## DCP1A – mRNA-decapping enzyme 1A in Sus scrofa

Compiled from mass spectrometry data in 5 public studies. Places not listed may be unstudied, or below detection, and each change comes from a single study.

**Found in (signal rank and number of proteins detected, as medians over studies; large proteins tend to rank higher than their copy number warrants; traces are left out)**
- granulosa cells | #1600 of 4300 (1 study)
- peripheral blood mononuclear cells | #2000 of 2800 (1 study)
- pancreatic ductal organoids | #3800 of 8300 (1 study)
- lung | #3900 of 6100 (1 study)
- pancreas | #4800 of 6900 (1 study)